Title: Cuticle collagen rol-6 (rol-6), Caenorhabditis elegans [P20784]

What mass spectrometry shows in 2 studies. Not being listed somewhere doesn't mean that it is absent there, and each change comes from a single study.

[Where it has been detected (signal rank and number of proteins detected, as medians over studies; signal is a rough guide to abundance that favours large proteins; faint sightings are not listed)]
  L4 larva [#2400 of 6000 (1 study)]
  young adult [#2800 of 4900 (1 study)]

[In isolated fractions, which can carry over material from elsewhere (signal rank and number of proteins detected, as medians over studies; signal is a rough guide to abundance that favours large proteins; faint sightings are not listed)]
  L4 larva, mitochondria [#1500 of 5900 (1 study)]